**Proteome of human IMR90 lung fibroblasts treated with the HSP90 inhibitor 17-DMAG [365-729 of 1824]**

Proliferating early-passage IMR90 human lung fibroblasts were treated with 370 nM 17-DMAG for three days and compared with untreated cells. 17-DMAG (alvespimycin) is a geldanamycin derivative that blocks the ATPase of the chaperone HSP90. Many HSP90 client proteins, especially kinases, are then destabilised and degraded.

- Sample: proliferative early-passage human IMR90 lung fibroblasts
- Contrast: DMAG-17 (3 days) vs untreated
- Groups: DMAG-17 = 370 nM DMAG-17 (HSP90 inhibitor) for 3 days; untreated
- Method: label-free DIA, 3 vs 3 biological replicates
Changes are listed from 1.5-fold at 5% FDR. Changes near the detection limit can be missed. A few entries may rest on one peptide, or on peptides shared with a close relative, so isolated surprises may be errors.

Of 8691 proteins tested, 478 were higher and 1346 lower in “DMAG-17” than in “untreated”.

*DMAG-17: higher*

| gene | protein | factor |
| --- | --- | --- |
| SPARCL1 | SPARC-like protein 1 | 2.1-fold |
| COL8A1 | Collagen alpha-1(VIII) chain | 2.1-fold |
| WWC1 | Protein KIBRA | 2.1-fold |
| GALNT12 | Polypeptide N-acetylgalactosaminyltransferase 12 | 2.1-fold |
| PKP4 | Plakophilin-4 | 2.1-fold |
| MRGPRF | Mas-related G-protein coupled receptor member F | 2.1-fold |
| PARP16 | Protein mono-ADP-ribosyltransferase PARP16 | 2.1-fold |
| HSPH1 | Heat shock protein 105 kDa | 2.1-fold |
| FAM171B | Protein FAM171B | 2.1-fold |
| SAP30L | Histone deacetylase complex subunit SAP30L | 2.1-fold |
| NATD1 | Protein NATD1 | 2.1-fold |
| NUAK2 | NUAK family SNF1-like kinase 2 | 2.1-fold |
| SLC15A3 | Solute carrier family 15 member 3 | 2.1-fold |
| GAREM1 | GRB2-associated and regulator of MAPK protein 1 | 2.1-fold |
| BTN3A3 | Butyrophilin subfamily 3 member A3 | 2.1-fold |
| BDKRB2 | B2 bradykinin receptor | 2.1-fold |
| COL4A2 | Collagen alpha-2(IV) chain | 2.1-fold |
| MAMDC2 | MAM domain-containing protein 2 | 2.1-fold |
| CEMIP | Cell migration-inducing and hyaluronan-binding protein | 2.1-fold |
| TCF7L2 | Transcription factor 7-like 2 | 2.1-fold |
| TRPC4 | Short transient receptor potential channel 4 | 2.1-fold |
| SPATA13 | Spermatogenesis-associated protein 13 | 2-fold |
| CLK1 | Dual specificity protein kinase CLK1 | 2-fold |
| SKI | Ski oncogene | 2-fold |
| PLPPR2 | Phospholipid phosphatase-related protein type 2 | 2-fold |
| PLEKHO2 | Pleckstrin homology domain-containing family O member 2 | 2-fold |
| TMEM263 | Transmembrane protein 263 | 2-fold |
| SULT1A1 | Sulfotransferase 1A1 | 2-fold |
| BDH1 | D-beta-hydroxybutyrate dehydrogenase, mitochondrial | 2-fold |
| FAM83D | Protein FAM83D | 2-fold |
| CTF1 | Cardiotrophin-1 | 2-fold |
| WHAMM | WASP homolog-associated protein with actin, membranes and microtubules | 2-fold |
| ZMAT3 | Zinc finger matrin-type protein 3 | 2-fold |
| CRISPLD2 | Cysteine-rich secretory protein LCCL domain-containing 2 | 2-fold |
| FTL | Ferritin light chain | 2-fold |
| CREB3L1 | Cyclic AMP-responsive element-binding protein 3-like protein 1 | 2-fold |
| PBX1 | Pre-B-cell leukemia transcription factor 1 | 2-fold |
| HSPE1 | 10 kDa heat shock protein, mitochondrial | 2-fold |
| LGALSL | Galectin-related protein | 2-fold |
| FAT1 | Protocadherin Fat 1 | 2-fold |
| HSPA8 | Heat shock cognate 71 kDa protein | 2-fold |
| SLC20A2 | Sodium-dependent phosphate transporter 2 | 2-fold |
| PRPF38B | Pre-mRNA-splicing factor 38B | 2-fold |
| ADGRL2 | Adhesion G protein-coupled receptor L2 | 2-fold |
| PGLYRP2 | N-acetylmuramoyl-L-alanine amidase | 2-fold |
| DNAJB2 | DnaJ homolog subfamily B member 2 | 2-fold |
| TMEM186 | Transmembrane protein 186 | 2-fold |
| ARRDC3 | Arrestin domain-containing protein 3 | 2-fold |
| GPC1 | Glypican-1 | 2-fold |
| PAQR7 | Membrane progestin receptor alpha | 2-fold |
| CHST7 | Carbohydrate sulfotransferase 7 | 2-fold |
| GOLPH3L | Golgi phosphoprotein 3-like | 2-fold |
| NIPAL3 | NIPA-like protein 3 | 2-fold |
| MLLT3 | Protein AF-9 | 2-fold |
| DTNA | Dystrobrevin alpha | 2-fold |
| NAGPA | N-acetylglucosamine-1-phosphodiester alpha-N-acetylglucosaminidase | 2-fold |
| DNAJA1 | DnaJ homolog subfamily A member 1 | 2-fold |
| PPME1 | Protein phosphatase methylesterase 1 | 2-fold |
| ARRB1 | Beta-arrestin-1 | 1.9-fold |
| SULF1 | Extracellular sulfatase Sulf-1 | 1.9-fold |
| KCTD7 | BTB/POZ domain-containing protein KCTD7 | 1.9-fold |
| NHLRC3 | NHL repeat-containing protein 3 | 1.9-fold |
| IGFBP4 | Insulin-like growth factor-binding protein 4 | 1.9-fold |
| NFAT5 | Nuclear factor of activated T-cells 5 | 1.9-fold |
| PCBD1 | Pterin-4-alpha-carbinolamine dehydratase | 1.9-fold |
| ALDH6A1 | Methylmalonate-semialdehyde/malonate-semialdehyde dehydrogenase [acylating], mitochondrial | 1.9-fold |
| MGAT5 | Alpha-1,6-mannosylglycoprotein 6-beta-N-acetylglucosaminyltransferase A | 1.9-fold |
| CDC42EP2 | Cdc42 effector protein 2 | 1.9-fold |
| PRPF39 | Pre-mRNA-processing factor 39 | 1.9-fold |
| ZSCAN18 | Zinc finger and SCAN domain-containing protein 18 | 1.9-fold |
| SGCD | Delta-sarcoglycan | 1.9-fold |
| VSTM4 | V-set and transmembrane domain-containing protein 4 | 1.9-fold |
| NDST1 | Bifunctional heparan sulfate N-deacetylase/N-sulfotransferase 1 | 1.9-fold |
| DAB2 | Disabled homolog 2 | 1.9-fold |
| ALDH5A1 | Succinate-semialdehyde dehydrogenase, mitochondrial | 1.9-fold |
| GBP1 | Guanylate-binding protein 1 | 1.9-fold |
| RBL2 | Retinoblastoma-like protein 2 | 1.9-fold |
| GALNT1 | Polypeptide N-acetylgalactosaminyltransferase 1 | 1.9-fold |
| TMEM47 | Transmembrane protein 47 | 1.9-fold |
| MGST2 | Microsomal glutathione S-transferase 2 | 1.9-fold |
| COBLL1 | Cordon-bleu protein-like 1 | 1.9-fold |
| AHDC1 | Transcription factor Gibbin | 1.9-fold |
| CAVIN2 | Caveolae-associated protein 2 | 1.9-fold |
| ZHX2 | Zinc fingers and homeoboxes protein 2 | 1.9-fold |
| COL5A2 | Collagen alpha-2(V) chain | 1.9-fold |
| EPB41 | Protein 4.1 | 1.9-fold |
| SYTL2 | Synaptotagmin-like protein 2 | 1.9-fold |
| MME | Neprilysin | 1.9-fold |
| MEX3C | RNA-binding E3 ubiquitin-protein ligase MEX3C | 1.9-fold |
| TRABD2A | Metalloprotease TIKI1 | 1.9-fold |
| CHMP1B | Charged multivesicular body protein 1b | 1.8-fold |
| CACHD1 | VWFA and cache domain-containing protein 1 | 1.8-fold |
| MOCS1 | Molybdenum cofactor biosynthesis protein 1 | 1.8-fold |
| NHSL1 | NHS-like protein 1 | 1.8-fold |
| SRSF8 | Serine/arginine-rich splicing factor 8 | 1.8-fold |
| PPM1D | Protein phosphatase 1D | 1.8-fold |
| FN3K | Fructosamine-3-kinase | 1.8-fold |
| PGK2 | Phosphoglycerate kinase 2 | 1.8-fold |
| EDNRA | Endothelin-1 receptor | 1.8-fold |
| DPCD | Protein DPCD | 1.8-fold |
| SUGCT | Succinyl-CoA:glutarate CoA-transferase | 1.8-fold |
| HACD4 | Very-long-chain (3R)-3-hydroxyacyl-CoA dehydratase 4 | 1.8-fold |
| TBC1D22B | TBC1 domain family member 22B | 1.8-fold |
| SMARCA1 | SWI/SNF-related matrix-associated actin-dependent regulator of chromatin subfamily A member 1 | 1.8-fold |
| BET1 | BET1 homolog | 1.8-fold |
| EYA4 | Protein phosphatase EYA4 | 1.8-fold |
| MEGF9 | Multiple epidermal growth factor-like domains protein 9 | 1.8-fold |
| ASS1 | Argininosuccinate synthase | 1.8-fold |
| ARHGAP23 | Rho GTPase-activating protein 23 | 1.8-fold |
| VGLL3 | Transcription cofactor vestigial-like protein 3 | 1.8-fold |
| JADE3 | Protein Jade-3 | 1.8-fold |
| LSAMP | Limbic system-associated membrane protein | 1.8-fold |
| TBC1D14 | TBC1 domain family member 14 | 1.8-fold |
| CPS1 | Carbamoyl-phosphate synthase [ammonia], mitochondrial | 1.8-fold |
| FAM133B | Protein FAM133B | 1.8-fold |
| ZNF791 | Zinc finger protein 791 | 1.8-fold |
| FKBP4 | Peptidyl-prolyl cis-trans isomerase FKBP4 | 1.8-fold |
| PHTF2 | Protein PHTF2 | 1.8-fold |
| SELENOM | Selenoprotein M | 1.8-fold |
| ALDH1L2 | Mitochondrial 10-formyltetrahydrofolate dehydrogenase | 1.8-fold |
| NNMT | Nicotinamide N-methyltransferase | 1.8-fold |
| RAP1GAP2 | Rap1 GTPase-activating protein 2 | 1.8-fold |
| SLC35A2 | UDP-galactose translocator | 1.8-fold |
| TXNL4B | Thioredoxin-like protein 4B | 1.8-fold |
| GPRC5A | Retinoic acid-induced protein 3 | 1.8-fold |
| UMAD1 | UBAP1-MVB12-associated (UMA)-domain containing protein 1 | 1.8-fold |
| RAPGEF2 | Rap guanine nucleotide exchange factor 2 | 1.8-fold |
| HSPB1 | Heat shock protein beta-1 | 1.8-fold |
| KIAA0513 | Uncharacterized protein KIAA0513 | 1.8-fold |
| PXYLP1 | 2-phosphoxylose phosphatase 1 | 1.8-fold |
| DRAM1 | DNA damage-regulated autophagy modulator protein 1 | 1.8-fold |
| SPEG | Striated muscle preferentially expressed protein kinase | 1.8-fold |
| MCTP2 | Multiple C2 and transmembrane domain-containing protein 2 | 1.8-fold |
| BNC2 | Zinc finger protein basonuclin-2 | 1.7-fold |
| FAT4 | Protocadherin Fat 4 | 1.7-fold |
| SLC29A3 | Equilibrative nucleoside transporter 3 | 1.7-fold |
| BNIP3L | BCL2/adenovirus E1B 19 kDa protein-interacting protein 3-like | 1.7-fold |
| FYTTD1 | UAP56-interacting factor | 1.7-fold |
| BCL2 | Apoptosis regulator Bcl-2 | 1.7-fold |
| ACOT1 | Acyl-coenzyme A thioesterase 1 | 1.7-fold |
| ARHGAP42 | Rho GTPase-activating protein 42 | 1.7-fold |
| METTL7A |  | 1.7-fold |
| ZDHHC7 | Palmitoyltransferase ZDHHC7 | 1.7-fold |
| SYNC | Syncoilin | 1.7-fold |
| PGAP1 | GPI inositol-deacylase | 1.7-fold |
| PGRMC2 | Membrane-associated progesterone receptor component 2 | 1.7-fold |
| TWSG1 | Twisted gastrulation protein homolog 1 | 1.7-fold |
| IQCB1 | IQ calmodulin-binding motif-containing protein 1 | 1.7-fold |

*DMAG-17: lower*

| gene name | protein | factor |
| --- | --- | --- |
| KLHL26 | Kelch-like protein 26 | 3.1-fold |
| DYNC2H1 | Cytoplasmic dynein 2 heavy chain 1 | 3-fold |
| TGFBR1 | TGF-beta receptor type-1 | 3-fold |
| OGFR | Opioid growth factor receptor | 3-fold |
| TRIM47 | E3 ubiquitin-protein ligase TRIM47 | 3-fold |
| RAD51C | DNA repair protein RAD51 homolog 3 | 3-fold |
| NAV2 | Neuron navigator 2 | 3-fold |
| YES1 | Tyrosine-protein kinase Yes | 3-fold |
| PLXNA3 | Plexin-A3 | 3-fold |
| GTF3C1 | General transcription factor 3C polypeptide 1 | 3-fold |
| DOP1B | Protein DOP1B | 3-fold |
| NPHP3 | Nephrocystin-3 | 3-fold |
| NR3C2 | Mineralocorticoid receptor | 2.9-fold |
| DDR2 | Discoidin domain-containing receptor 2 | 2.9-fold |
| ATM | Serine-protein kinase ATM | 2.9-fold |
| CDC45 | Cell division control protein 45 homolog | 2.9-fold |
| SLBP | Histone RNA hairpin-binding protein | 2.9-fold |
| CHD9 | Chromodomain-helicase-DNA-binding protein 9 | 2.9-fold |
| DHX38 | Pre-mRNA-splicing factor ATP-dependent RNA helicase PRP16 | 2.9-fold |
| TSEN54 | tRNA-splicing endonuclease subunit Sen54 | 2.9-fold |
| BMPR1A | Bone morphogenetic protein receptor type-1A | 2.9-fold |
| PRKCD | Protein kinase C delta type | 2.9-fold |
| PLD2 | Phospholipase D2 | 2.9-fold |
| XYLT1 | Xylosyltransferase 1 | 2.9-fold |
| ZNF618 | Zinc finger protein 618 | 2.9-fold |
| SERPINE1 | Plasminogen activator inhibitor 1 | 2.9-fold |
| SOGA1 |  | 2.9-fold |
| SPHK1 | Sphingosine kinase 1 | 2.9-fold |
| FAAP100 | Fanconi anemia core complex-associated protein 100 | 2.9-fold |
| ACVR1 | Activin receptor type-1 | 2.9-fold |
| RRP36 | Ribosomal RNA processing protein 36 homolog | 2.9-fold |
| TCAF1 | TRPM8 channel-associated factor 1 | 2.8-fold |
| ETS1 | Protein C-ets-1 | 2.8-fold |
| FAM120B | Constitutive coactivator of peroxisome proliferator-activated receptor gamma | 2.8-fold |
| MAPK7 | Mitogen-activated protein kinase 7 | 2.8-fold |
| STC2 | Stanniocalcin-2 | 2.8-fold |
| EPHA2 | Ephrin type-A receptor 2 | 2.8-fold |
| FAM111A | Serine protease FAM111A | 2.8-fold |
| FAM83G | Protein FAM83G | 2.8-fold |
| PCBP4 | Poly(rC)-binding protein 4 | 2.8-fold |
| AHR | Aryl hydrocarbon receptor | 2.8-fold |
| CEP192 | Centrosomal protein of 192 kDa | 2.8-fold |
| IRF9 | Interferon regulatory factor 9 | 2.8-fold |
| IRAK1 | Interleukin-1 receptor-associated kinase 1 | 2.8-fold |
| TRIM22 | E3 ubiquitin-protein ligase TRIM22 | 2.8-fold |
| FIGNL1 | Fidgetin-like protein 1 | 2.8-fold |
| SLX4 | Structure-specific endonuclease subunit SLX4 | 2.8-fold |
| TGFBR2 | TGF-beta receptor type-2 | 2.8-fold |
| LOXL2 | Lysyl oxidase homolog 2 | 2.8-fold |
| ZNHIT2 | Zinc finger HIT domain-containing protein 2 | 2.7-fold |
| ZMYM2 | Zinc finger MYM-type protein 2 | 2.7-fold |
| HCFC2 | Host cell factor 2 | 2.7-fold |
| MAPKBP1 | Mitogen-activated protein kinase-binding protein 1 | 2.7-fold |
| KIFC1 | Kinesin-like protein KIFC1 | 2.7-fold |
| POLD1 | DNA polymerase delta catalytic subunit | 2.7-fold |
| CDK8 | Cyclin-dependent kinase 8 | 2.7-fold |
| CENPI | Centromere protein I | 2.7-fold |
| RMI1 | RecQ-mediated genome instability protein 1 | 2.7-fold |
| TDP2 | Tyrosyl-DNA phosphodiesterase 2 | 2.7-fold |
| KBTBD4 | Kelch repeat and BTB domain-containing protein 4 | 2.7-fold |
| KPTN | KICSTOR complex protein kaptin | 2.7-fold |
| POLD2 | DNA polymerase delta subunit 2 | 2.7-fold |
| TTC8 | Tetratricopeptide repeat protein 8 | 2.7-fold |
| UTP25 | U3 small nucleolar RNA-associated protein 25 homolog | 2.7-fold |
| NPR2 | Atrial natriuretic peptide receptor 2 | 2.7-fold |
| POGK | Pogo transposable element with KRAB domain | 2.7-fold |
| POLD3 | DNA polymerase delta subunit 3 | 2.7-fold |
| ERF | ETS domain-containing transcription factor ERF | 2.7-fold |
| NPTX1 | Neuronal pentraxin-1 | 2.7-fold |
| RRM2 | Ribonucleoside-diphosphate reductase subunit M2 | 2.7-fold |
| TRIM65 | E3 ubiquitin-protein ligase TRIM65 | 2.7-fold |
| TELO2 | Telomere length regulation protein TEL2 homolog | 2.7-fold |
| NFKBIE | NF-kappa-B inhibitor epsilon | 2.7-fold |
| PHLDA1 | Pleckstrin homology-like domain family A member 1 | 2.7-fold |
| SCAP | Sterol regulatory element-binding protein cleavage-activating protein | 2.6-fold |
| USP1 | Ubiquitin carboxyl-terminal hydrolase 1 | 2.6-fold |
| ATR | Serine/threonine-protein kinase ATR | 2.6-fold |
| CCN1 | CCN family member 1 | 2.6-fold |
| TTC12 | Tetratricopeptide repeat protein 12 | 2.6-fold |
| WDR54 | WD repeat-containing protein 54 | 2.6-fold |
| MAP4K4 | Mitogen-activated protein kinase kinase kinase kinase 4 | 2.6-fold |
| TRIM27 | Zinc finger protein RFP | 2.6-fold |
| DNMT1 | DNA (cytosine-5)-methyltransferase 1 | 2.6-fold |
| INTS4 | Integrator complex subunit 4 | 2.6-fold |
| CENPO | Centromere protein O | 2.6-fold |
| NLRP1 | NACHT, LRR and PYD domains-containing protein 1 | 2.6-fold |
| MAST2 | Microtubule-associated serine/threonine-protein kinase 2 | 2.6-fold |
| VEGFC | Vascular endothelial growth factor C | 2.6-fold |
| MAP3K20 | Mitogen-activated protein kinase kinase kinase 20 | 2.6-fold |
| NR2F6 | Nuclear receptor subfamily 2 group F member 6 | 2.6-fold |
| PRDM8 | PR domain zinc finger protein 8 | 2.6-fold |
| LRCH2 | Leucine-rich repeat and calponin homology domain-containing protein 2 | 2.6-fold |
| MDN1 | Midasin | 2.6-fold |
| LLGL1 | Lethal(2) giant larvae protein homolog 1 | 2.5-fold |
| MEF2A | Myocyte-specific enhancer factor 2A | 2.5-fold |
| MAP4K5 | Mitogen-activated protein kinase kinase kinase kinase 5 | 2.5-fold |
| NFIX | Nuclear factor 1 X-type | 2.5-fold |
| SEMA6D | Semaphorin-6D | 2.5-fold |
| CLDN4 | Claudin-4 | 2.5-fold |
| RPS6KA4 | Ribosomal protein S6 kinase alpha-4 | 2.5-fold |
| ZWINT | Outer kinetochore KNL1 complex subunit ZWINT | 2.5-fold |
| ZNF217 | Zinc finger protein 217 | 2.5-fold |
| CENPM | Centromere protein M | 2.5-fold |
| INHBA | Inhibin beta A chain | 2.5-fold |
| NAB1 | NGFI-A-binding protein 1 | 2.5-fold |
| GSK3A | Glycogen synthase kinase-3 alpha | 2.5-fold |
| TIMELESS | Protein timeless homolog | 2.5-fold |
| DMXL2 | DmX-like protein 2 | 2.5-fold |
| BDKRB1 | B1 bradykinin receptor | 2.5-fold |
| ANKRD52 | Serine/threonine-protein phosphatase 6 regulatory ankyrin repeat subunit C | 2.5-fold |
| DCAF1 | DDB1- and CUL4-associated factor 1 | 2.5-fold |
| FBXO28 | F-box only protein 28 | 2.5-fold |
| PDGFRA | Platelet-derived growth factor receptor alpha | 2.5-fold |
| PROSER3 | Proline and serine-rich protein 3 | 2.5-fold |
| BMPR2 | Bone morphogenetic protein receptor type-2 | 2.5-fold |
| DGKQ | Diacylglycerol kinase theta | 2.5-fold |
| TTI2 | TELO2-interacting protein 2 | 2.5-fold |
| ZMYM4 | Zinc finger MYM-type protein 4 | 2.5-fold |
| COL13A1 | Collagen alpha-1(XIII) chain | 2.5-fold |
| OBI1 | ORC ubiquitin ligase 1 | 2.5-fold |
| ANTKMT | Adenine nucleotide translocase lysine N-methyltransferase | 2.5-fold |
| CKS1B | Cyclin-dependent kinases regulatory subunit 1 | 2.5-fold |
| DPYD | Dihydropyrimidine dehydrogenase [NADP(+)] | 2.5-fold |
| FPGS | Folylpolyglutamate synthase, mitochondrial | 2.5-fold |
| RRP7A | Ribosomal RNA-processing protein 7 homolog A | 2.4-fold |
| SPDL1 | Protein Spindly | 2.4-fold |
| AP5B1 | AP-5 complex subunit beta-1 | 2.4-fold |
| CEBPB | CCAAT/enhancer-binding protein beta | 2.4-fold |
| MAP3K5 | Mitogen-activated protein kinase kinase kinase 5 | 2.4-fold |
| LRRC40 | Leucine-rich repeat-containing protein 40 | 2.4-fold |
| SAC3D1 | SAC3 domain-containing protein 1 | 2.4-fold |
| GRK6 | G protein-coupled receptor kinase 6 | 2.4-fold |
| SLC20A1 | Sodium-dependent phosphate transporter 1 | 2.4-fold |
| ARRDC1 | Arrestin domain-containing protein 1 | 2.4-fold |
| LRCH3 | DISP complex protein LRCH3 | 2.4-fold |
| ADGRG1 | Adhesion G-protein coupled receptor G1 | 2.4-fold |
| HYCC1 | Hyccin | 2.4-fold |
| ZBED1 | E3 SUMO-protein ligase ZBED1 | 2.4-fold |
| PHIP | PH-interacting protein | 2.4-fold |
| KBTBD2 | Kelch repeat and BTB domain-containing protein 2 | 2.4-fold |
| GTF3C2 | General transcription factor 3C polypeptide 2 | 2.4-fold |
| WDR62 | WD repeat-containing protein 62 | 2.4-fold |
| NFIC | Nuclear factor 1 C-type | 2.4-fold |
| RNGTT | mRNA-capping enzyme | 2.4-fold |
| WDCP | WD repeat and coiled-coil-containing protein | 2.4-fold |
| RGMB | Repulsive guidance molecule B | 2.4-fold |
| BIRC6 | Dual E2 ubiquitin-conjugating enzyme/E3 ubiquitin-protein ligase BIRC6 | 2.4-fold |
| KLHL22 | Kelch-like protein 22 | 2.4-fold |
| ZNHIT6 | Box C/D snoRNA protein 1 | 2.4-fold |

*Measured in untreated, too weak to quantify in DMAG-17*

| gene | protein name | replicates detected |
| --- | --- | --- |
| JAK2 | Tyrosine-protein kinase JAK2 | 3/3 |
| PRKCE | Protein kinase C epsilon type | 3/3 |
| RAD54B | DNA repair and recombination protein RAD54B | 3/3 |
| PPP2R3B | Serine/threonine-protein phosphatase 2A regulatory subunit B'' subunit beta | 3/3 |
| AHRR | Aryl hydrocarbon receptor repressor | 3/3 |
| CCDC15 | Coiled-coil domain-containing protein 15 | 3/3 |
| ELN | Elastin | 3/3 |
| HBEGF | Proheparin-binding EGF-like growth factor | 3/3 |
| DGCR6L | Protein DGCR6L | 3/3 |
| SANBR | SANT and BTB domain regulator of class switch recombination | 3/3 |
| NBEAL2 | Neurobeachin-like protein 2 | 3/3 |
| BMAL1 | Basic helix-loop-helix ARNT-like protein 1 | 3/3 |
| RAD51B | DNA repair protein RAD51 homolog 2 | 3/3 |
| RECQL4 | ATP-dependent DNA helicase Q4 | 3/3 |
| KLHL17 | Kelch-like protein 17 | 3/3 |
| E2F7 | Transcription factor E2F7 | 3/3 |
| SENP5 | Sentrin-specific protease 5 | 3/3 |
| ERCC8 | DNA excision repair protein ERCC-8 | 3/3 |
| BARD1 | BRCA1-associated RING domain protein 1 | 3/3 |
| MOCOS | Molybdenum cofactor sulfurase | 3/3 |
| DENND11 | DENN domain-containing protein 11 | 3/3 |
| AASDH | Beta-alanine-activating enzyme | 3/3 |
| RUNDC1 | RUN domain-containing protein 1 | 3/3 |
| ADAT1 | tRNA-specific adenosine deaminase 1 | 3/3 |
| SPIN4 | Spindlin-4 | 3/3 |
| NRSN2 | Neurensin-2 | 3/3 |
| TEF | Thyrotroph embryonic factor | 3/3 |
| CILK1 | Serine/threonine-protein kinase ICK | 3/3 |
| EYA2 | Protein phosphatase EYA2 | 3/3 |
| HEMK1 | MTRF1L release factor glutamine methyltransferase | 3/3 |
| SLC25A39 | Mitochondrial glutathione transporter SLC25A39 | 3/3 |
| BRWD1 | Bromodomain and WD repeat-containing protein 1 | 3/3 |
| TRIM55 | Tripartite motif-containing protein 55 | 3/3 |
| RPS6KA6 | Ribosomal protein S6 kinase alpha-6 | 3/3 |
| INTU | Protein inturned | 3/3 |
| PALB2 | Partner and localizer of BRCA2 | 3/3 |
| HIVEP1 | Zinc finger protein 40 | 3/3 |
| FBXL6 | F-box/LRR-repeat protein 6 | 3/3 |
| ARHGAP19 | Rho GTPase-activating protein 19 | 3/3 |
| HASPIN | Serine/threonine-protein kinase haspin | 3/3 |
| REV3L | DNA polymerase zeta catalytic subunit | 3/3 |
| CDC42SE1 | CDC42 small effector protein 1 | 3/3 |
| DZIP1L | Cilium assembly protein DZIP1L | 3/3 |
| JRK | Jerky protein homolog | 3/3 |
| PRR7 | Proline-rich protein 7 | 3/3 |
| CCNE1 | G1/S-specific cyclin-E1 | 3/3 |
| ESRRA | Steroid hormone receptor ERR1 | 3/3 |
| CAPN10 | Calpain-10 | 3/3 |
| PHLPP1 | PH domain leucine-rich repeat-containing protein phosphatase 1 | 3/3 |
| PTGS2 | Prostaglandin G/H synthase 2 | 3/3 |
| CASP8AP2 | CASP8-associated protein 2 | 3/3 |
| SLC25A28 | Mitoferrin-2 | 3/3 |
| KCTD13 | BTB/POZ domain-containing adapter for CUL3-mediated RhoA degradation protein 1 | 3/3 |
| CAPRIN2 | Caprin-2 | 3/3 |
| OSBPL7 | Oxysterol-binding protein-related protein 7 | 3/3 |
| PLEK2 | Pleckstrin-2 | 3/3 |
| TMEM242 | Transmembrane protein 242 | 3/3 |
| ZNF302 | Zinc finger protein 302 | 3/3 |
| TCF19 | Transcription factor 19 | 3/3 |
| STK32C | Serine/threonine-protein kinase 32C | 3/3 |
| TRIM39 | E3 ubiquitin-protein ligase TRIM39 | 3/3 |
| SPRED2 | Sprouty-related, EVH1 domain-containing protein 2 | 3/3 |
| MDM4 | Protein Mdm4 | 3/3 |
| FBXL7 | F-box/LRR-repeat protein 7 | 3/3 |
| ZFP1 | Zinc finger protein 1 homolog | 3/3 |
| ITPRIPL1 | Inositol 1,4,5-trisphosphate receptor-interacting protein-like 1 | 3/3 |
| CDKL5 | Cyclin-dependent kinase-like 5 | 3/3 |
| ZSCAN20 | Zinc finger and SCAN domain-containing protein 20 | 3/3 |